## CORO1C (Coronin) in Canis lupus

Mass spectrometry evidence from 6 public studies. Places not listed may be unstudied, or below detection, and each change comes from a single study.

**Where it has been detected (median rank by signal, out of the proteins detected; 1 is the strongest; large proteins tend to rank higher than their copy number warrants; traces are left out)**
  mammary tumor | rank 240 of 2000 (1 study)
  endothelial colony-forming cells | rank 630 of 7200 (1 study)
  SI-6 cells (Canis lupus familiaris with Influenza A virus) | rank 630 of 1300 (1 study)
  MDCK cells (Canis lupus familiaris with Influenza A virus) | rank 640 of 1300 (1 study)

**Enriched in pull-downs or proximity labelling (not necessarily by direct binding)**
  OSBP-TurboID vs wild-type cells without TurboID [streptavidin pull-downs from canine MDCK cells stably expressing OSBP-TurboID-HA vs streptavidin pull-downs from wild-type canine MDCK cells without TurboID]: quantified only in DMSO (n=3)
  claudin 24 pull-down vs GFP alone [anti-GFP pull-downs from MDCK-C7 cells expressing tagged human claudins or GFP]: quantified only in Claudin 24 (n=4)
  Pals1-APEX2-EGFP with H2O2 (0 min) vs no-peroxide control [streptavidin pull-downs of APEX2 proximity-labelled proteins from MDCK-II cells]: 6.6-fold (n=3)